Title: Rattus norvegicus Sez6l, Seizure 6-like protein

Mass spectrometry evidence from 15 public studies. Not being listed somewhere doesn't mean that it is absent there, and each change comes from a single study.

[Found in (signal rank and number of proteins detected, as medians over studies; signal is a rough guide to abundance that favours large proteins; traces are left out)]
cerebrospinal fluid — rank 160 of 730 (2 studies, 120 to 200)
spinal cord — rank 2100 of 6900 (2 studies, 1600 to 2700)
oligodendrocyte precursor cells — rank 1900 of 3400 (1 study)
hippocampus — rank 2700 of 6400 (4 studies, 2000 to 3900)
frontal cortex — rank 2800 of 5800 (2 studies, 2500 to 3100)
medial prefrontal cortex — rank 2500 of 4500 (1 study)
medial amygdala — rank 2800 of 4500 (1 study)
cerebellum molecular layer — rank 3200 of 5100 (1 study)
cortical neurons — rank 3200 of 4700 (1 study)

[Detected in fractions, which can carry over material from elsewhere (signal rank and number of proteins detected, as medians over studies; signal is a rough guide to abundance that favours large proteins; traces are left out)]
cortical neurons, cell surface — rank 240 of 830 (1 study)